Xenopus tropicalis Uncharacterized protein LOC116412020 (LOC116412020)

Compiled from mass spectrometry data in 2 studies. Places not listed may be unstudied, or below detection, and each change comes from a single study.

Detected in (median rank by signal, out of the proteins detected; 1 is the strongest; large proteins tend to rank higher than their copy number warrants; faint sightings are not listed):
  back skin  no. 3 of 2100 (1 study)
  stratum corneum  no. 3 of 290 (1 study)
  toe tip with claw  no. 13 of 2100 (1 study)
  toe tip  no. 15 of 2300 (1 study)

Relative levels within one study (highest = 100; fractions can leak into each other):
  back skin 100, toe tip with claw 11, toe tip 5

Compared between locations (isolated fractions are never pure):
  clawless outer toe tips vs back skin, in Xenopus tropicalis: 22-fold lower (n=3)
  clawed inner toe tips vs back skin, in Xenopus tropicalis: 9.5-fold lower (n=3)